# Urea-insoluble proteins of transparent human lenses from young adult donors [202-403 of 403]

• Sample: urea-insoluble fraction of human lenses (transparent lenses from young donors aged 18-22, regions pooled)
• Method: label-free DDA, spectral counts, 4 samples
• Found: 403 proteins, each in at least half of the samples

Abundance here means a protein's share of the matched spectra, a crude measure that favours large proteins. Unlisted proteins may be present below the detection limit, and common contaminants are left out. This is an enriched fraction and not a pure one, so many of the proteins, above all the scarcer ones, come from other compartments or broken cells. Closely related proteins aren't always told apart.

| Gene | Amount (ppm) | Detected in | Usual location |
| --- | --- | --- | --- |
| WFS1 | 380 | 3/4 | endoplasmic reticulum and cytoplasmic vesicle |
| CSE1L | 370 | 3/4 | cytoplasm and nucleus |
| SEC14L2 | 370 | 4/4 | cytoplasm and nucleus |
| SOD1 | 360 | 4/4 | cytoplasm and nucleus |
| ACTN1 | 340 | 4/4 | cytoplasm and cytoskeleton |
| MFAP2 | 340 | 4/4 | secreted and extracellular space |
| MT2A | 340 | 4/4 |  |
| SPTB | 340 | 4/4 | cytoplasm and cytoskeleton |
| GNB1 | 340 | 4/4 |  |
| TPI1 | 340 | 3/4 | cytoplasm |
| CFL2 | 340 | 4/4 | nucleus and cytoplasm |
| PTPA | 340 | 3/4 | cytoplasm and nucleus |
| CYB5R2 | 330 | 4/4 |  |
| TMEM30A | 330 | 4/4 | membrane and cell membrane |
| SLC20A2 | 330 | 3/4 | cell membrane and apical cell membrane |
| CRYZ | 310 | 4/4 | cytoplasm |
| GNAI2 | 310 | 4/4 | cytoplasm and cytoskeleton |
| ARPC4 | 310 | 4/4 | cytoplasm and cytoskeleton |
| CCT4 | 300 | 4/4 | cytoplasm and melanosome |
| JUP | 300 | 3/4 | cell junction and adherens junction |
| TBCB | 300 | 4/4 | cytoplasm and cytoskeleton |
| CAP1 | 300 | 3/4 | cell membrane |
| NME2 | 300 | 4/4 | cytoplasm and cell projection |
| LTBP2 | 300 | 3/4 | secreted and extracellular space |
| PCBD1 | 300 | 3/4 | cytoplasm and nucleus |
| CPNE3 | 290 | 4/4 | nucleus and cytoplasm |
| TIMP3 | 290 | 3/4 | secreted and extracellular space |
| S100A4 | 280 | 4/4 | secreted and nucleus |
| STX4 | 280 | 3/4 | cell membrane and cell projection |
| SLC2A12 | 280 | 4/4 | cell membrane and endomembrane system |
| MIF | 270 | 4/4 | secreted and cytoplasm |
| LYNX1 | 270 | 4/4 | cell membrane and cell projection |
| SVIP | 270 | 3/4 | membrane and smooth endoplasmic reticulum membrane |
| SLC12A2 | 270 | 3/4 | basolateral cell membrane |
| MTPN | 270 | 4/4 | cytoplasm and nucleus |
| RAP2B | 270 | 4/4 | recycling endosome membrane |
| RNH1 | 260 | 3/4 | cytoplasm and nucleus |
| MAPK3 | 260 | 3/4 | cytoplasm and nucleus |
| UBA52 | 260 | 4/4 | cytoplasm and nucleus |
| ATP1B3 | 260 | 4/4 | apical cell membrane and basolateral cell membrane |
| HSPA8 | 260 | 4/4 | cytoplasm and melanosome |
| COPS3 | 250 | 4/4 | cytoplasm and nucleus |
| IGFBP7 | 250 | 2/4 | secreted |
| FHL1 | 250 | 3/4 | cytoplasm and nucleus |
| CUL5 | 250 | 4/4 | nucleus |
| GPD1 | 250 | 3/4 | cytoplasm |
| LDHB | 250 | 3/4 | cytoplasm and mitochondrion |
| ADGRL2 | 240 | 4/4 | postsynaptic cell membrane |
| PRPS1 | 240 | 3/4 |  |
| PPIB | 240 | 4/4 | virion and endoplasmic reticulum |
| PAICS | 230 | 4/4 |  |
| CADM4 | 230 | 4/4 | membrane |
| PPIA | 230 | 3/4 | cytoplasm and secreted |
| MVP | 220 | 4/4 | cytoplasm and nucleus |
| PRDX1 | 220 | 3/4 | cytoplasm and melanosome |
| CPB1 | 220 | 2/4 | secreted and zymogen granule lumen |
| NAP1L4 | 210 | 4/4 | nucleus and cytoplasm |
| RAB6B | 210 | 3/4 | Golgi and endoplasmic reticulum |
| PVR | 210 | 4/4 | cell membrane and secreted |
| BARGIN | 210 | 3/4 | cell membrane and cytoplasm |
| SPTBN2 | 210 | 4/4 | cytoplasm and cytoskeleton |
| TDRD7 | 210 | 3/4 | cytoplasm |
| SLC6A8 | 210 | 4/4 | cell membrane and apical cell membrane |
| EMP2 | 210 | 2/4 | Golgi and cell membrane |
| EIF3A | 210 | 4/4 | cytoplasm |
| SPNS2 | 210 | 3/4 | cell membrane and endosome membrane |
| RBP1 | 210 | 3/4 | cytoplasm and lipid droplet |
| NAGK | 210 | 3/4 |  |
| ATP6V1A | 200 | 3/4 | cytoplasm and cytosol |
| TCP1 | 200 | 3/4 | cytoplasm and cytosol |
| NAXD | 190 | 4/4 | mitochondrion |
| CCT2 | 190 | 3/4 | cytoplasm |
| MGLL | 170 | 2/4 | cytoplasm and cytosol |
| FBXO17 | 170 | 2/4 |  |
| CYFIP2 | 170 | 4/4 | cytoplasm and nucleus |
| PLIN3 | 170 | 4/4 | lipid droplet and endosome membrane |
| SRD5A2 | 170 | 2/4 | microsome membrane and endoplasmic reticulum |
| ATP5MF | 170 | 2/4 | mitochondrion |
| PALM2AKAP2 | 170 | 3/4 | apical cell membrane |
| RAB12 | 170 | 3/4 | recycling endosome membrane and lysosome |
| VARS1 | 170 | 3/4 |  |
| SIRPA | 170 | 3/4 | membrane |
| SLC19A3 | 170 | 3/4 | membrane |
| FDPS | 170 | 4/4 | cytoplasm |
| GSR | 160 | 3/4 | mitochondrion and cytoplasm |
| PGK2 | 160 | 4/4 | cytoplasm |
| SMYD5 | 160 | 3/4 | cytoplasm |
| ARHGDIA | 150 | 4/4 | cytoplasm |
| GNAI1 | 150 | 4/4 | nucleus and cytoplasm |
| ACTR3 | 140 | 2/4 | cytoplasm and cytoskeleton |
| RRAGC | 130 | 3/4 | cytoplasm and nucleus |
| MYH14 | 130 | 3/4 |  |
| NCSTN | 130 | 3/4 | membrane and cytoplasmic vesicle membrane |
| HPCAL1 | 130 | 3/4 | membrane |
| UBE2N | 130 | 3/4 | nucleus and cytoplasm |
| RHOC | 130 | 4/4 | cell membrane and cleavage furrow |
| PSMD3 | 130 | 3/4 |  |
| TMEM117 | 130 | 2/4 | cell membrane |
| PITHD1 | 130 | 3/4 | cytoplasm |
| SERPINB9 | 120 | 3/4 | cytoplasm |
| GSTM1 | 120 | 2/4 | cytoplasm |
| YWHAH | 120 | 3/4 |  |
| VAMP2 | 120 | 3/4 | cytoplasmic vesicle and secretory vesicle |
| CNDP2 | 120 | 3/4 | cytoplasm |
| ATP6V0A1 | 120 | 3/4 | cytoplasmic vesicle and clathrin-coated vesicle membrane |
| NDUFB5 | 120 | 4/4 | mitochondrion |
| SLC3A2 | 110 | 3/4 | apical cell membrane and cell membrane |
| AP2M1 | 110 | 3/4 | cell membrane and membrane |
| S100A6 | 110 | 3/4 | nucleus and cytoplasm |
| GSN | 110 | 3/4 | cytoplasm and cytoskeleton |
| FASN | 110 | 3/4 | cytoplasm and melanosome |
| H2AC21 | 110 | 2/4 | nucleus and chromosome |
| PGLS | 110 | 2/4 | cytoplasm |
| GARS1 | 86 | 3/4 | cytoplasm and cell projection |
| HSPBP1 | 86 | 3/4 |  |
| GBE1 | 86 | 4/4 |  |
| RPS2 | 86 | 3/4 | cytoplasm and nucleus |
| TMEM47 | 85 | 2/4 | membrane and cell junction |
| SLC44A2 | 85 | 2/4 | cell membrane and mitochondrion |
| MAP4 | 85 | 2/4 | cytoplasm and cytoskeleton |
| RAB9A | 85 | 2/4 | cell membrane and endoplasmic reticulum |
| H2AC7 | 85 | 2/4 | nucleus and chromosome |
| PSMC1 | 85 | 2/4 | cytoplasm and nucleus |
| CYSTM1 | 85 | 2/4 | membrane |
| RPS25 | 85 | 2/4 | cytoplasm |
| FAAH | 85 | 2/4 | endomembrane system and cytoplasm |
| ADH5 | 85 | 2/4 | cytoplasm |
| HINT3 | 85 | 2/4 | cytoplasm and nucleus |
| AHNAK | 85 | 2/4 | nucleus |
| CANX | 85 | 2/4 | endoplasmic reticulum and mitochondrion |
| RPS4X | 85 | 2/4 | cytoplasm and nucleus |
| TNPO2 | 84 | 3/4 | cytoplasm and nucleus |
| NAP1L1 | 84 | 3/4 | nucleus and melanosome |
| LGALS3BP | 84 | 3/4 | secreted and extracellular space |
| SLC30A1 | 84 | 3/4 | cell membrane and basolateral cell membrane |
| SLC25A6 | 84 | 3/4 | mitochondrion and membrane |
| NDUFB4 | 84 | 4/4 | mitochondrion |
| OLA1 | 82 | 2/4 | cytoplasm and nucleus |
| NUDT16L1 | 82 | 2/4 | nucleus |
| MXRA7 | 82 | 2/4 | membrane |
| ACTR2 | 82 | 2/4 | cytoplasm and cytoskeleton |
| CEMIP2 | 79 | 3/4 | cell membrane |
| CUTA | 79 | 3/4 |  |
| JMJD7 | 79 | 3/4 | nucleus and cytoplasm |
| H2BC11 | 77 | 3/4 | nucleus and chromosome |
| VWA5A | 77 | 3/4 |  |
| DCTN1 | 77 | 3/4 | cytoplasm and cytoskeleton |
| SERPINF1 | 77 | 3/4 | secreted and melanosome |
| RO60 | 77 | 3/4 | cytoplasm |
| DSTN | 72 | 2/4 |  |
| KIF1A | 72 | 2/4 | cytoplasm and cytoskeleton |
| TRADD | 72 | 2/4 | nucleus and cytoplasm |
| KIAA1217 | 72 | 2/4 | cytoplasm and cytoskeleton |
| CTNNA1 | 43 | 2/4 | cytoplasm and cytoskeleton |
| IDH1 | 43 | 2/4 | cytoplasm and cytosol |
| DCTN5 | 43 | 2/4 | cytoplasm and cytoskeleton |
| DYSF | 43 | 2/4 | cell membrane and sarcolemma |
| DNAJA2 | 43 | 2/4 | membrane |
| SND1 | 43 | 2/4 | cytoplasm and nucleus |
| NDRG1 | 43 | 2/4 | cytoplasm and cytosol |
| RABGGTA | 43 | 2/4 |  |
| HSPA1A | 43 | 2/4 | cytoplasm and nucleus |
| RIC8A | 43 | 2/4 | cytoplasm and cell cortex |
| CAB39 | 43 | 2/4 | cytoplasm |
| DNAJA1 | 43 | 2/4 | membrane and cytoplasm |
| PRKAR1A | 43 | 2/4 | cell membrane |
| MGARP | 43 | 2/4 | mitochondrion |
| MYH10 | 43 | 2/4 | cell projection and lamellipodium |
| RPS10 | 43 | 2/4 | cytoplasm and nucleus |
| DENND4A | 43 | 2/4 | nucleus |
| SLC1A4 | 43 | 2/4 | membrane and melanosome |
| RPL3 | 43 | 2/4 | nucleus and nucleolus |
| HNRNPR | 43 | 2/4 | nucleus and microsome |
| RPS6 | 43 | 2/4 | cytoplasm and nucleus |
| RPS18 | 43 | 2/4 | cytoplasm |
| ANK3 | 43 | 2/4 | cytoplasm and cytoskeleton |
| ARPC1A | 43 | 2/4 | cytoplasm and cytoskeleton |
| CCT5 | 43 | 2/4 | cytoplasm and cytoskeleton |
| BLMH | 43 | 2/4 | cytoplasm and cytoplasmic granule |
| TPM3 | 43 | 2/4 | cytoplasm and cytoskeleton |
| XPOT | 43 | 2/4 | nucleus and cytoplasm |
| RAB18 | 43 | 2/4 | endoplasmic reticulum and Golgi |
| ALDH16A1 | 41 | 2/4 |  |
| H1-0 | 41 | 2/4 | nucleus and chromosome |
| SLC25A4 | 41 | 2/4 | mitochondrion and membrane |
| GPRC5B | 41 | 2/4 | cell membrane and cytoplasmic vesicle membrane |
| CDA | 41 | 2/4 |  |
| VCP | 41 | 2/4 | cytoplasm and cytosol |
| IPO7 | 41 | 2/4 | cytoplasm and nucleus |
| TIMP2 | 41 | 2/4 | secreted |
| VCL | 41 | 2/4 | cell membrane and cell junction |
| TECR | 41 | 2/4 | endoplasmic reticulum |
| TAGLN2 | 41 | 2/4 |  |
| RNASE4 | 36 | 2/4 | secreted |
| VAT1 | 36 | 2/4 | cytoplasm and mitochondrion |
| LANCL1 | 36 | 2/4 | cytoplasm and cell membrane |
| RPS9 | 36 | 2/4 | cytoplasm and nucleus |
| PGM1 | 36 | 2/4 | cytoplasm |
| ENO2 | 36 | 2/4 | cytoplasm and cell membrane |
| LAMC1 | 36 | 2/4 | secreted and extracellular space |
| HPD | 36 | 2/4 | cytoplasm and endoplasmic reticulum |
| HTRA1 | 36 | 2/4 | cell membrane and secreted |